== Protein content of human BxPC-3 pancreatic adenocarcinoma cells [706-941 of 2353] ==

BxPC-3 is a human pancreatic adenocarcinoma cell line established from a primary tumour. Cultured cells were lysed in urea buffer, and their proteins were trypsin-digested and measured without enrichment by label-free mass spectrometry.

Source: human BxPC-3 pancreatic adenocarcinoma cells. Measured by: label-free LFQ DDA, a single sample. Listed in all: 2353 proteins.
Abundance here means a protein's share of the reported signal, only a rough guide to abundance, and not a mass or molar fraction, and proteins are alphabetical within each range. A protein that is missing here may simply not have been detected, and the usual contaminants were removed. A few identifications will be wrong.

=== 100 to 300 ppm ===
ACADM
ACO1
ACOT7
ACTR1A
ADSS2
AHNAK2
AIFM1
AIP
AKR1A1
ALDH18A1
ANXA7
AP2A1
APEH
API5
APRT
ARHGAP1
ARPC4
ARPC5
ATAD3A
ATL3
ATP5F1C
ATP5F1D
ATP5PB
ATP5PD
ATP5PF
ATP6V1A
ATXN2L
BAG3
BOLA2
BRIX1
BTF3
BUB3
BZW1
CBX5
CCAR2
CDH1
CHMP4B
CKMT1A
CLTA
CMPK1
CNDP2
CNPY2
CORO1C
COX5A
CRABP2
CSNK2A1/CSNK2A3
CSTB
CYFIP1
DCTN2
DDAH1
DDOST
DDX42
DDX46
DDX6
DECR1
DKC1
DNAJA2
DNAJB1
DYNC1I2
EDF1
EFHD2
EHD1
EHD4
EIF3F
EIF3J
EIF3K
EIF3M
ELAVL1
ELOC
EPB41L2
EPCAM
EPHA2
ESD
EWSR1
FARSB
FH
FXR1
GAGE2D/GAGE2A/GAGE2E/…
GALNT2
GBE1
GLOD4
GNB2
GOT1
HARS1
HCFC1
HLA-A
HNRNPUL1
HSD17B4
HSPA4L
HUWE1
IARS2
ICAM1
IDH3A
IMMT
INF2
IRF6
ISG15
JPT2
LGALS3
LGALS3BP
LMAN2
LMO7
LRRC47
LRRFIP1
LUZP1
MANF
MAPK1
MAT2A
MCM2
MCM5
MCM6
MRPL12
MT-CO2
MYO1C
NANS
NAP1L4
NAT10
NCBP1
NCEH1
NDUFAB1
NOLC1
NOP56
NOP58
NUDT21
NUDT5
NUP93
OCIAD2
OGDH
OPA1
OSBP
PCMT1
PDAP1
PDCD5
PDCD6
PDHA1
PDHB
PDLIM5
PFDN2
PGM2
PGRMC1
PLCB3
PLOD2
PNN
PPM1G
PRDX4
PREP
PSMB2
PSMB4
PSMB5
PSMB6
PSMB7
PSMD3
PSMD7
PTPN1
PUF60
PXN
RAB14
RAB1B
RAB2A/RAB2B
RAB5C
RAC2
RAD50
RANBP2
RAP1B/RAP1BL
RBM25
RBM3
RBM39
RHOG
RPL19
RPL24
RPL34
RPL35
RPL35A
RPS10/RPS10P5
RPS23
RPS29
RPS6
RPS6KA1
RSL1D1
SAFB
SARG
SARNP
SCP2
SEC61A1
SEPTIN11
SF1
SF3A3
SFXN1
SLC16A3
SLK
SMARCA5
SMC1A
SMC2
SMC4
SNRNP40
SNRPA1
SNRPD1
SNRPD3
SPATS2L
SRM
SRPK1
SRRM2
SRRT
STAT1
STK24
SUGT1
TARDBP
TFG
TMED9
TMOD3
TMPO
TMX1
TOMM70
TPM2
TRIM25
TRIM29
TSN
TTLL12
TUBB3
TXNDC17
U2AF1
UBA2
UBAP2L
UBE2I
UBE2K
UBE2M
USO1
USP14
USP5
VAPB
VASP
VAT1
XPO7
XRN2
YBX3
ZC3HAV1